Title: glutamyl-tRNA(Gln) amidotransferase subunit E (gatE), Haloferax volcanii [HVO_2902]

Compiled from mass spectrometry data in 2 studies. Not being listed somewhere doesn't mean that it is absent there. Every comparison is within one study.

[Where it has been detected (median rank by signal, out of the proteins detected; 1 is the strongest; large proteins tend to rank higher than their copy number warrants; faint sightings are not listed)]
cultured cells  rank 90 of 2200 (1 study)

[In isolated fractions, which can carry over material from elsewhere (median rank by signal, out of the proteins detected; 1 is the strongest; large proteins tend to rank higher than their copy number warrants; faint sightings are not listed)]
cultured cells, soluble fraction  rank 220 of 2200 (1 study)
cultured cells, membranes  rank 430 of 2200 (1 study)